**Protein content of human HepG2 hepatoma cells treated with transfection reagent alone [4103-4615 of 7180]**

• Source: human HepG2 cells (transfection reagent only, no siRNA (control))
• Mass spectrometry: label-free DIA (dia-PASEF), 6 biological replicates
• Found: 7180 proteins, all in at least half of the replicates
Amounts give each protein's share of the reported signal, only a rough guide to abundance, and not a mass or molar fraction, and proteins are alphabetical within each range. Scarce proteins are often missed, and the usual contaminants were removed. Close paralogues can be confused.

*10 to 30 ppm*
Gene name	Description
ABHD11	sn-1-specific diacylglycerol lipase ABHD11
ACBD6	Acyl-CoA-binding domain-containing protein 6
ACOX3	Peroxisomal acyl-coenzyme A oxidase 3
ACTN2	Alpha-actinin-2
ACTR5	Actin-related protein 5
ACYP2	Acylphosphatase-2
ADAM9	Disintegrin and metalloproteinase domain-containing protein 9
AGO2	Protein argonaute-2
AKAP9	A-kinase anchor protein 9
ALG9	Alpha-1,2-mannosyltransferase ALG9
AMACR	Alpha-methylacyl-CoA racemase
AMDHD2	N-acetylglucosamine-6-phosphate deacetylase
ANAPC1	Anaphase-promoting complex subunit 1
ANKMY2	Ankyrin repeat and MYND domain-containing protein 2
ANKRD52	Serine/threonine-protein phosphatase 6 regulatory ankyrin repeat subunit C
AOX1	Aldehyde oxidase
AP1S1	AP-1 complex subunit sigma-1A
APIP	Methylthioribulose-1-phosphate dehydratase
ARAF	Serine/threonine-protein kinase A-Raf
ARB2A	Cotranscriptional regulator ARB2A
ARFGEF1	Brefeldin A-inhibited guanine nucleotide-exchange protein 1
ARFRP1	ADP-ribosylation factor-related protein 1
ARHGAP5	Rho GTPase-activating protein 5
ARHGEF2	Rho guanine nucleotide exchange factor 2
ARID2	AT-rich interactive domain-containing protein 2
ARIH1	E3 ubiquitin-protein ligase ARIH1
ARK2N	Protein ARK2N
ARMC8	Armadillo repeat-containing protein 8
ARMH3	Armadillo-like helical domain-containing protein 3
ASCC1	Activating signal cointegrator 1 complex subunit 1
ATG16L1	Autophagy-related protein 16-1
ATM	Serine-protein kinase ATM
ATRN	Attractin
AURKB	Aurora kinase B
AVL9	Late secretory pathway protein AVL9 homolog
AZGP1	Zinc-alpha-2-glycoprotein
B4GALT7	Beta-1,4-galactosyltransferase 7
BAG4	BAG family molecular chaperone regulator 4
BAZ2A	Bromodomain adjacent to zinc finger domain protein 2A
BCAR1	Breast cancer anti-estrogen resistance protein 1
BET1L	BET1-like protein
BIRC6	Dual E2 ubiquitin-conjugating enzyme/E3 ubiquitin-protein ligase BIRC6
BLOC1S2	Biogenesis of lysosome-related organelles complex 1 subunit 2
BLOC1S3	Biogenesis of lysosome-related organelles complex 1 subunit 3
BLTP3A	Bridge-like lipid transfer protein family member 3A
BNIP3L	BCL2/adenovirus E1B 19 kDa protein-interacting protein 3-like
BORCS5	BLOC-1-related complex subunit 5
BRD7	Bromodomain-containing protein 7
BTAF1	TATA-binding protein-associated factor 172
BUB1B	Mitotic checkpoint serine/threonine-protein kinase BUB1 beta
BUD23	18S rRNA (guanine-N(7))-methyltransferase
C2	Complement C2
C9orf40	Uncharacterized protein C9orf40
CAB39	Calcium-binding protein 39
CALCOCO2	Calcium-binding and coiled-coil domain-containing protein 2
CAMLG	Guided entry of tail-anchored proteins factor CAMLG
CC2D1A	Coiled-coil and C2 domain-containing protein 1A
CCDC167	Coiled-coil domain-containing protein 167
CCDC43	Coiled-coil domain-containing protein 43
CCDC88C	Protein Daple
CD109	CD109 antigen
CD276	CD276 antigen
CDC20	Cell division cycle protein 20 homolog
CDC42EP4	Cdc42 effector protein 4
CDK2	Cyclin-dependent kinase 2
CDK7	Cyclin-dependent kinase 7
CERS5	Ceramide synthase 5
CGGBP1	CGG triplet repeat-binding protein 1
CHAF1A	Chromatin assembly factor 1 subunit A
CHCHD2	Coiled-coil-helix-coiled-coil-helix domain-containing protein 2
CHEK2	Serine/threonine-protein kinase Chk2
CHST7	Carbohydrate sulfotransferase 7
CIAO3	Cytosolic iron-sulfur assembly component 3
CLN5	Bis(monoacylglycero)phosphate synthase CLN5
CNBP	CCHC-type zinc finger nucleic acid binding protein
COG6	Conserved oligomeric Golgi complex subunit 6
COMMD2	COMM domain-containing protein 2
COPS7B	COP9 signalosome complex subunit 7b
COQ7	NADPH-dependent 3-demethoxyubiquinone 3-hydroxylase, mitochondrial
COX11	Cytochrome c oxidase assembly protein COX11, mitochondrial
COX15	Heme A synthase COX15
COX19	Cytochrome c oxidase assembly protein COX19
CP	Ceruloplasmin
CPN2	Carboxypeptidase N subunit 2
CPT1A	Carnitine O-palmitoyltransferase 1, liver isoform
CTTNBP2NL	CTTNBP2 N-terminal-like protein
CWC25	Pre-mRNA-splicing factor CWC25 homolog
CYP4F2	Cytochrome P450 4F2
CYSTM1	Cysteine-rich and transmembrane domain-containing protein 1
DAB2IP	Disabled homolog 2-interacting protein
DAXX	Death domain-associated protein 6
DCAF8	DDB1- and CUL4-associated factor 8
DCP1A	mRNA-decapping enzyme 1A
DCTN6	Dynactin subunit 6
DCUN1D1	DCN1-like protein 1
DCUN1D5	DCN1-like protein 5
DDC	Aromatic-L-amino-acid decarboxylase
DDX55	ATP-dependent RNA helicase DDX55
DENND4C	DENN domain-containing protein 4C
DGCR8	Microprocessor complex subunit DGCR8
DGUOK	Deoxyguanosine kinase, mitochondrial
DHRS11	Dehydrogenase/reductase SDR family member 11
DHRS13	Dehydrogenase/reductase SDR family member 13
DHX35	Probable ATP-dependent RNA helicase DHX35
DHX40	Probable ATP-dependent RNA helicase DHX40
DLGAP5	Disks large-associated protein 5
DNAJB14	DnaJ homolog subfamily B member 14
DNAJB2	DnaJ homolog subfamily B member 2
DNAJB4	DnaJ homolog subfamily B member 4
DNAJC1	DnaJ homolog subfamily C member 1
DNAJC16	DnaJ homolog subfamily C member 16
DNAJC30	DnaJ homolog subfamily C member 30, mitochondrial
DNMT3B	DNA (cytosine-5)-methyltransferase 3B
DPH1	2-(3-amino-3-carboxypropyl)histidine synthase subunit 1
DPH5	Diphthine methyl ester synthase
DPM3	Dolichol-phosphate mannosyltransferase subunit 3
DPP8	Dipeptidyl peptidase 8
DPY19L1	Protein C-mannosyl-transferase DPY19L1
DR1	Protein Dr1
DVL2	Segment polarity protein dishevelled homolog DVL-2
EAPP	E2F-associated phosphoprotein
ECD	Protein ecdysoneless homolog
ECT2	Protein ECT2
EIF2AK4	eIF-2-alpha kinase GCN2
ELF2	ETS-related transcription factor Elf-2
ELMO2	Engulfment and cell motility protein 2
ENTPD6	Ectonucleoside triphosphate diphosphohydrolase 6
EPS15	Epidermal growth factor receptor substrate 15
EPS8L3	Epidermal growth factor receptor kinase substrate 8-like protein 3
ERBIN	Erbin
ERCC2	General transcription and DNA repair factor IIH helicase subunit XPD
ERCC3	General transcription and DNA repair factor IIH helicase/translocase subunit XPB
EXOC1	Exocyst complex component 1
EXOC2	Exocyst complex component 2
EXOC4	Exocyst complex component 4
EXOC5	Exocyst complex component 5
EXOG	Nuclease EXOG, mitochondrial
EXTL2	Exostosin-like 2
FAM20B	Glycosaminoglycan xylosylkinase
FAM234A	Protein FAM234A
FAM32A	Protein FAM32A
FAS	Tumor necrosis factor receptor superfamily member 6
FBLN1	Fibulin-1
FBXO28	F-box only protein 28
FBXW11	F-box/WD repeat-containing protein 11
FCGRT	IgG receptor FcRn large subunit p51
FHL2	Four and a half LIM domains protein 2
FHL3	Four and a half LIM domains protein 3
FHOD1	FH1/FH2 domain-containing protein 1
FKBP11	Peptidyl-prolyl cis-trans isomerase FKBP11
FKBP7	Peptidyl-prolyl cis-trans isomerase FKBP7
FNBP1L	Formin-binding protein 1-like
FNTA	Protein farnesyltransferase/geranylgeranyltransferase type-1 subunit alpha
FOCAD	Focadhesin
FOXA1	Hepatocyte nuclear factor 3-alpha
FOXJ3	Forkhead box protein J3
FOXP4	Forkhead box protein P4
FRAS1	Extracellular matrix organizing protein FRAS1
FXR2	RNA-binding protein FXR2
GABPA	GA-binding protein alpha chain
GALT	Galactose-1-phosphate uridylyltransferase
GASK1B	Golgi-associated kinase 1B
GATC	Glutamyl-tRNA(Gln) amidotransferase subunit C, mitochondrial
GCAT	2-amino-3-ketobutyrate coenzyme A ligase, mitochondrial
GCC1	GRIP and coiled-coil domain-containing protein 1
GCHFR	GTP cyclohydrolase 1 feedback regulatory protein
GDE1	Glycerophosphodiester phosphodiesterase 1
GDF15	Growth/differentiation factor 15
GEMIN4	Gem-associated protein 4
GEMIN6	Gem-associated protein 6
GFER	FAD-linked sulfhydryl oxidase ALR
GIPC1	PDZ domain-containing protein GIPC1
GIPC2	PDZ domain-containing protein GIPC2
GLE1	mRNA export factor GLE1
GLYCTK	Glycerate kinase
GMEB2	Glucocorticoid modulatory element-binding protein 2
GNAQ	Guanine nucleotide-binding protein G(q) subunit alpha
GNG5	Guanine nucleotide-binding protein G(I)/G(S)/G(O) subunit gamma-5
GPC1	Glypican-1
GPX7	Glutathione peroxidase 7
GRB7	Growth factor receptor-bound protein 7
GSTT1	Glutathione S-transferase theta-1
GSTZ1	Maleylacetoacetate isomerase
GTF2H1	General transcription factor IIH subunit 1
GUK1	Guanylate kinase
GUSB	Beta-glucuronidase
GYS1	Glycogen [starch] synthase, muscle
HAUS6	HAUS augmin-like complex subunit 6
HDAC3	Histone deacetylase 3
HDAC6	Protein deacetylase HDAC6
HDDC2	5'-deoxynucleotidase HDDC2
HDHD2	Haloacid dehalogenase-like hydrolase domain-containing protein 2
HDHD3	Haloacid dehalogenase-like hydrolase domain-containing protein 3
HEATR5A	HEAT repeat-containing protein 5A
HERPUD1	Homocysteine-responsive endoplasmic reticulum-resident ubiquitin-like domain member 1 protein
HEXIM2	Protein HEXIM2
HIC2	Hypermethylated in cancer 2 protein
HIF1AN	Hypoxia-inducible factor 1-alpha inhibitor
HIRA	Protein HIRA
HMCES	Abasic site processing protein HMCES
HMGCR	3-hydroxy-3-methylglutaryl-coenzyme A reductase
HOMER3	Homer protein homolog 3
HOOK3	Protein Hook homolog 3
IL1RAP	Interleukin-1 receptor accessory protein
IL1RN	Interleukin-1 receptor antagonist protein
INPP5F	Phosphatidylinositide phosphatase SAC2
INSIG2	Insulin-induced gene 2 protein
INTS1	Integrator complex subunit 1
INTS9	Integrator complex subunit 9
IQGAP3	Ras GTPase-activating-like protein IQGAP3
IQSEC1	IQ motif and SEC7 domain-containing protein 1
IRF2	Interferon regulatory factor 2
IRF2BPL	Probable E3 ubiquitin-protein ligase IRF2BPL
ISCA2	Iron-sulfur cluster assembly 2 homolog, mitochondrial
ITPR3	Inositol 1,4,5-trisphosphate-gated calcium channel ITPR3
JAGN1	Protein jagunal homolog 1
KANK4	KN motif and ankyrin repeat domain-containing protein 4
KAT8	Histone acetyltransferase KAT8
KCTD14	BTB/POZ domain-containing protein KCTD14
KDSR	3-ketodihydrosphingosine reductase
KIF14	Kinesin-like protein KIF14
KIF16B	Kinesin-like protein KIF16B
KIF7	Kinesin-like protein KIF7
KLB	Beta-klotho
KLF16	Krueppel-like factor 16
KLHDC2	Kelch domain-containing protein 2
KNSTRN	Small kinetochore-associated protein
LAPTM4A	Lysosomal-associated transmembrane protein 4A
LLGL1	Lethal(2) giant larvae protein homolog 1
LRRC8E	Volume-regulated anion channel subunit LRRC8E
LRWD1	Leucine-rich repeat and WD repeat-containing protein 1
LYRM4	LYR motif-containing protein 4
LYRM7	Complex III assembly factor LYRM7
LZIC	Protein LZIC
MAGI1	Membrane-associated guanylate kinase, WW and PDZ domain-containing protein 1
MAN1A2	Mannosyl-oligosaccharide 1,2-alpha-mannosidase IB
MAP1S	Microtubule-associated protein 1S
MAP7D2	MAP7 domain-containing protein 2
MAPK8	Mitogen-activated protein kinase 8
MAPKAPK3	MAP kinase-activated protein kinase 3
MATN3	Matrilin-3
MBLAC2	Acyl-coenzyme A thioesterase MBLAC2
MCM3AP	Germinal-center associated nuclear protein
MDK	Midkine
MECP2	Methyl-CpG-binding protein 2
MED1	Mediator of RNA polymerase II transcription subunit 1
MED17	Mediator of RNA polymerase II transcription subunit 17
MED18	Mediator of RNA polymerase II transcription subunit 18
MED23	Mediator of RNA polymerase II transcription subunit 23
MED6	Mediator of RNA polymerase II transcription subunit 6
MEN1	Menin
METTL14	N(6)-adenosine-methyltransferase non-catalytic subunit METTL14
METTL15	12S rRNA N(4)-cytidine methyltransferase METTL15
METTL16	RNA N(6)-adenosine-methyltransferase METTL16
METTL5	rRNA N(6)-adenosine-methyltransferase METTL5
METTL9	Protein-L-histidine N-pros-methyltransferase
MKRN2	E3 ubiquitin-protein ligase makorin-2
MLH1	DNA mismatch repair protein Mlh1
MLYCD	Malonyl-CoA decarboxylase, mitochondrial
MNAT1	CDK-activating kinase assembly factor MAT1
MOCOS	Molybdenum cofactor sulfurase
MOCS3	Adenylyltransferase and sulfurtransferase MOCS3
MON2	Protein MON2 homolog
MPP1	55 kDa erythrocyte membrane protein
MPRIP	Myosin phosphatase Rho-interacting protein
MRPL33	Large ribosomal subunit protein bL33m
MRPL51	Large ribosomal subunit protein mL51
MSRA	Mitochondrial peptide methionine sulfoxide reductase
MSRB2	Methionine-R-sulfoxide reductase B2, mitochondrial
MT-ND5	NADH-ubiquinone oxidoreductase chain 5
MTERF3	Transcription termination factor 3, mitochondrial
MTSS2	Protein MTSS 2
NAA35	N-alpha-acetyltransferase 35, NatC auxiliary subunit
NAB1	NGFI-A-binding protein 1
NAF1	H/ACA ribonucleoprotein complex non-core subunit NAF1
NCOR1	Nuclear receptor corepressor 1
NDFIP2	NEDD4 family-interacting protein 2
NDUFAF5	Arginine-hydroxylase NDUFAF5, mitochondrial
NEK3	Serine/threonine-protein kinase Nek3
NFATC2IP	NFATC2-interacting protein
NFIL3	Nuclear factor interleukin-3-regulated protein
NGEF	Ephexin-1
NHEJ1	Non-homologous end-joining factor 1
NIPSNAP3A	Protein NipSnap homolog 3A
NKD1	Protein naked cuticle homolog 1
NKIRAS2	NF-kappa-B inhibitor-interacting Ras-like protein 2
NKTR	NK-tumor recognition protein
NME6	Nucleoside diphosphate kinase 6
NOL12	Nucleolar protein 12
NOS1AP	Carboxyl-terminal PDZ ligand of neuronal nitric oxide synthase protein
NOS3	Nitric oxide synthase 3
NRBF2	Nuclear receptor-binding factor 2
NSD2	Histone-lysine N-methyltransferase NSD2
NSMCE3	Non-structural maintenance of chromosomes element 3 homolog
NSUN6	tRNA (cytosine(72)-C(5))-methyltransferase NSUN6
NT5DC3	5'-nucleotidase domain-containing protein 3
NUDCD3	NudC domain-containing protein 3
NUDT16L1	Tudor-interacting repair regulator protein
NUDT19	Acyl-coenzyme A diphosphatase NUDT19
NUS1	Dehydrodolichyl diphosphate synthase complex subunit NUS1
NVL	Nuclear valosin-containing protein-like
OARD1	ADP-ribose glycohydrolase OARD1
OAS3	2'-5'-oligoadenylate synthase 3
ORC4	Origin recognition complex subunit 4
ORC6	Origin recognition complex subunit 6
ORMDL3	ORM1-like protein 3
OSBPL3	Oxysterol-binding protein-related protein 3
OXR1	Oxidation resistance protein 1
PAQR9	Membrane progestin receptor epsilon
PARP4	Protein mono-ADP-ribosyltransferase PARP4
PCDHB3	Protocadherin beta-3
PCGF2	Polycomb group RING finger protein 2
PDCD2L	Programmed cell death protein 2-like
PDPK1	3-phosphoinositide-dependent protein kinase 1
PDSS2	All trans-polyprenyl-diphosphate synthase PDSS2
PEA15	Astrocytic phosphoprotein PEA-15
PEX11B	Peroxisomal membrane protein 11B
PFDN5	Prefoldin subunit 5
PGC	Gastricsin
PHF14	PHD finger protein 14
PHKB	Phosphorylase b kinase regulatory subunit beta
PHRF1	PHD and RING finger domain-containing protein 1
PHYH	Phytanoyl-CoA dioxygenase, peroxisomal
PIH1D1	PIH1 domain-containing protein 1
PITHD1	PITH domain-containing protein 1
PML	Protein PML
PMVK	Phosphomevalonate kinase
PNPLA4	Patatin-like phospholipase domain-containing protein 4
PNPLA6	Patatin-like phospholipase domain-containing protein 6
POGZ	Pogo transposable element with ZNF domain
POLA1	DNA polymerase alpha catalytic subunit
POLD3	DNA polymerase delta subunit 3
POLE	DNA polymerase epsilon catalytic subunit A
POLG	DNA polymerase subunit gamma-1
POLR1F	DNA-directed RNA polymerase I subunit RPA43
POLR3E	DNA-directed RNA polymerase III subunit RPC5
POLR3K	DNA-directed RNA polymerase III subunit RPC10
POU2F1	POU domain, class 2, transcription factor 1
PPFIBP1	Liprin-beta-1
PPIC	Peptidyl-prolyl cis-trans isomerase C
PPP1R21	Protein phosphatase 1 regulatory subunit 21
PPP1R9B	Neurabin-2
PPP2CB	Serine/threonine-protein phosphatase 2A catalytic subunit beta isoform
PPT2	Lysosomal thioesterase PPT2
PRKAB1	5'-AMP-activated protein kinase subunit beta-1
PRKAG1	5'-AMP-activated protein kinase subunit gamma-1
PRMT3	Protein arginine N-methyltransferase 3
PRRC2B	Protein PRRC2B
PSMG3	Proteasome assembly chaperone 3
PTDSS1	Phosphatidylserine synthase 1
PTK2	Focal adhesion kinase 1
PTPN2	Tyrosine-protein phosphatase non-receptor type 2
PUS10	tRNA pseudouridine synthase Pus10
PUS7L	Pseudouridylate synthase PUS7L
PXN	Paxillin
PYCR3	Pyrroline-5-carboxylate reductase 3
RAB12	Ras-related protein Rab-12
RAB22A	Ras-related protein Rab-22A
RAB23	Ras-related protein Rab-23
RAB29	Ras-related protein Rab-7L1
RAB42	Ras-related protein Rab-42
RABEP2	Rab GTPase-binding effector protein 2
RABIF	Guanine nucleotide exchange factor MSS4
RBCK1	RanBP-type and C3HC4-type zinc finger-containing protein 1
RBFA	Putative ribosome-binding factor A, mitochondrial
RBM38	RNA-binding protein 38
RDH10	Retinol dehydrogenase 10
RECQL5	ATP-dependent DNA helicase Q5
RELCH	RAB11-binding protein RELCH
REPIN1	DNA-binding protein REPIN1
REPS1	RalBP1-associated Eps domain-containing protein 1
RIOK1	Serine/threonine-protein kinase RIO1
RIPK1	Receptor-interacting serine/threonine-protein kinase 1
RMI2	RecQ-mediated genome instability protein 2
RNF113A	E3 ubiquitin-protein ligase RNF113A
RNF2	E3 ubiquitin-protein ligase RING2
RNF220	E3 ubiquitin-protein ligase RNF220
RNGTT	mRNA-capping enzyme
ROCK1	Rho-associated protein kinase 1
RPP25L	Ribonuclease P protein subunit p25-like protein
RPTOR	Regulatory-associated protein of mTOR
RRM2B	Ribonucleoside-diphosphate reductase subunit M2 B
RSAD1	Radical S-adenosyl methionine domain-containing protein 1, mitochondrial
S100A11	Protein S100-A11
SAC3D1	SAC3 domain-containing protein 1
SBNO1	Protein strawberry notch homolog 1
SDHD	Succinate dehydrogenase [ubiquinone] cytochrome b small subunit, mitochondrial
SEC22A	Vesicle-trafficking protein SEC22a
SEPTIN10	Septin-10
SERPINA6	Corticosteroid-binding globulin
SESTD1	SEC14 domain and spectrin repeat-containing protein 1
SETD1A	Histone-lysine N-methyltransferase SETD1A
SETD2	Histone-lysine N-methyltransferase SETD2
SEZ6L2	Seizure 6-like protein 2
SGF29	SAGA-associated factor 29
SGTB	Small glutamine-rich tetratricopeptide repeat-containing protein beta
SH3BGRL2	SH3 domain-binding glutamic acid-rich-like protein 2
SH3PXD2A	SH3 and PX domain-containing protein 2A
SIAE	Sialate O-acetylesterase
SLC12A7	Solute carrier family 12 member 7
SLC13A5	Na(+)/citrate cotransporter
SLC17A5	Sialin
SLC20A2	Sodium-dependent phosphate transporter 2
SLC26A6	Solute carrier family 26 member 6
SLC2A9	Solute carrier family 2, facilitated glucose transporter member 9
SLC35F6	Solute carrier family 35 member F6
SLC39A11	Zinc transporter ZIP11
SLC44A1	Choline transporter-like protein 1
SLC46A1	Proton-coupled folate transporter
SLC47A1	Multidrug and toxin extrusion protein 1
SLC4A2	Anion exchange protein 2
SLC6A6	Sodium- and chloride-dependent taurine transporter
SLU7	Pre-mRNA-splicing factor SLU7
SMAD2	Mothers against decapentaplegic homolog 2
SMG8	Nonsense-mediated mRNA decay factor SMG8
SNAPIN	SNARE-associated protein Snapin
SNX17	Sorting nexin-17
SORBS1	Sorbin and SH3 domain-containing protein 1
SP100	Nuclear autoantigen Sp-100
SPART	Spartin
SPAST	Spastin
SPATS2	Spermatogenesis-associated serine-rich protein 2
SPTLC2	Serine palmitoyltransferase 2
SRGAP2	SLIT-ROBO Rho GTPase-activating protein 2
STAT5B	Signal transducer and activator of transcription 5B
STEEP1	STING ER exit protein
STK35	Serine/threonine-protein kinase 35
STXBP4	Syntaxin-binding protein 4
SVIL	Supervillin
SWAP70	Switch-associated protein 70
SZRD1	SUZ RNA-binding domain-containing
TACC3	Transforming acidic coiled-coil-containing protein 3
TAMM41	Phosphatidate cytidylyltransferase, mitochondrial
TARBP1	tRNA (guanosine(18)-2'-O)-methyltransferase TARBP1
TBC1D15	TBC1 domain family member 15
TBK1	Serine/threonine-protein kinase TBK1
TBP	TATA-box-binding protein
TCEAL4	Transcription elongation factor A protein-like 4
TDP1	Tyrosyl-DNA phosphodiesterase 1
TDRD3	Tudor domain-containing protein 3
TENT4B	Terminal nucleotidyltransferase 4B
TGFBI	Transforming growth factor-beta-induced protein ig-h3
THNSL1	Threonine synthase-like 1
TIMM29	Mitochondrial import inner membrane translocase subunit Tim29
TIMM8B	Mitochondrial import inner membrane translocase subunit Tim8 B
TMA16	Translation machinery-associated protein 16
TMED8	Protein TMED8
TMEM106B	Transmembrane protein 106B
TMEM38B	Trimeric intracellular cation channel type B
TMEM41A	Transmembrane protein 41A
TMEM9	Proton-transporting V-type ATPase complex assembly regulator TMEM9
TMPPE	Transmembrane protein with metallophosphoesterase domain
TNFAIP3	Tumor necrosis factor alpha-induced protein 3
TNPO3	Transportin-3
TOP3A	DNA topoisomerase 3-alpha
TP53RK	EKC/KEOPS complex subunit TP53RK
TRAM2	Translocating chain-associated membrane protein 2
TRAPPC12	Trafficking protein particle complex subunit 12
TRAPPC2L	Trafficking protein particle complex subunit 2-like protein
TRIAP1	TP53-regulated inhibitor of apoptosis 1
TRIM21	E3 ubiquitin-protein ligase TRIM21
TRMT112	Multifunctional methyltransferase subunit TRM112-like protein
TRRAP	Transformation/transcription domain-associated protein
TSPAN14	Tetraspanin-14
TTC17	Tetratricopeptide repeat protein 17
TTI1	TELO2-interacting protein 1 homolog
TUBB8	Tubulin beta-8 chain
TUBGCP2	Gamma-tubulin complex component 2
TUBGCP4	Gamma-tubulin complex component 4
TXNDC11	Thioredoxin domain-containing protein 11
UBE2J1	Ubiquitin-conjugating enzyme E2 J1
UBE2Q1	Ubiquitin-conjugating enzyme E2 Q1
UBE2R2	Ubiquitin-conjugating enzyme E2 R2
UBE4A	Ubiquitin conjugation factor E4 A
UBE4B	Ubiquitin conjugation factor E4 B
UBR2	E3 ubiquitin-protein ligase UBR2
UCKL1	Uridine-cytidine kinase-like 1
UFSP2	Ufm1-specific protease 2
UIMC1	BRCA1-A complex subunit RAP80
USE1	Vesicle transport protein USE1
USF2	Upstream stimulatory factor 2
USP19	Ubiquitin carboxyl-terminal hydrolase 19
USP3	Ubiquitin carboxyl-terminal hydrolase 3
VIPAS39	Spermatogenesis-defective protein 39 homolog
VIRMA	Protein virilizer homolog
VKORC1L1	Vitamin K epoxide reductase complex subunit 1-like protein 1
VPS13A	Intermembrane lipid transfer protein VPS13A
VPS16	Vacuolar protein sorting-associated protein 16 homolog
VPS36	Vacuolar protein-sorting-associated protein 36
VPS52	Vacuolar protein sorting-associated protein 52 homolog
VPS53	Vacuolar protein sorting-associated protein 53 homolog
VRK2	Serine/threonine-protein kinase VRK2
VTI1A	Vesicle transport through interaction with t-SNAREs homolog 1A
WASH3P	Putative WAS protein family homolog 3
WASHC2A	WASH complex subunit 2A
WASHC3	WASH complex subunit 3
WBP4	WW domain-binding protein 4
WDCP	WD repeat and coiled-coil-containing protein
WDR59	GATOR2 complex protein WDR59
WDR6	tRNA (34-2'-O)-methyltransferase regulator WDR6
WDR89	WD repeat-containing protein 89
XXYLT1	Xyloside xylosyltransferase 1
YRDC	Threonylcarbamoyl-AMP synthase
ZC3H7A	Zinc finger CCCH domain-containing protein 7A
ZCCHC17	Zinc finger CCHC domain-containing protein 17
ZFP36L2	mRNA decay activator protein ZFP36L2
ZNF114	Zinc finger protein 114
ZNF148	Zinc finger protein 148
ZNF444	Zinc finger protein 444
ZNF516	Zinc finger protein 516
ZNF768	Zinc finger protein 768
ZNF830	Zinc finger protein 830
ZWILCH	Protein zwilch homolog